# PF3D7_1315000, Uncharacterized protein in Plasmodium falciparum

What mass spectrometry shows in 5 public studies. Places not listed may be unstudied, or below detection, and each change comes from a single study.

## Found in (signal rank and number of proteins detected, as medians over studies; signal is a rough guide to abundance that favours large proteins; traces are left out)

- cultured cells (Plasmodium falciparum with Homo sapiens) — rank 920 of 2500 (1 study)
- cultured cells — rank 1600 of 3800 (2 studies, 1400 to 1700)
- stage V gametocytes — rank 1200 of 2300 (1 study)
- gametocytes — rank 1700 of 4300 (1 study)
- asexual blood stage (Plasmodium falciparum with Homo sapiens) — rank 2400 of 5900 (1 study)